## Triticum aestivum CFC21_069590 Thaumatin-like protein

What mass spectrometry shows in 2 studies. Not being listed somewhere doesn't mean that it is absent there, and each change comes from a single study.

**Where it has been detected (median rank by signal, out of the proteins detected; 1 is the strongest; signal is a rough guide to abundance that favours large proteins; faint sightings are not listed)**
- wheat flour — rank 180 of 1900 (1 study)
- sourdough (microbial community with Triticum aestivum) — rank 580 of 2500 (1 study)

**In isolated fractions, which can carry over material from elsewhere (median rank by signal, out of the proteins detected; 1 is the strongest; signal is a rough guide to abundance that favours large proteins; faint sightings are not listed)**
- grain, chloroform-methanol extract — rank 22 of 85 (1 study)